## Nuclear pore complex protein Nup205 isoform X1 (nup205) in Danio rerio [A0A8M9PFD6]

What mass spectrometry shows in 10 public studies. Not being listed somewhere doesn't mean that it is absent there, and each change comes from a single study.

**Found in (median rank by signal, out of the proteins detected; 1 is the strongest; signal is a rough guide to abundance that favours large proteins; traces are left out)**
sperm: rank 340 of 4700 (1 study)
gastrointestinal tract: rank 320 of 1700 (1 study)
PAC2 cells: rank 1000 of 6400 (1 study)
embryo: rank 840 of 3800 (3 studies, 220 to 1700)
larva: rank 1500 of 6000 (1 study)
liver: rank 2400 of 5200 (1 study)
atrium: rank 2500 of 5300 (1 study)
larval trunk: rank 3100 of 5700 (1 study)
ventricle: rank 2900 of 5000 (1 study)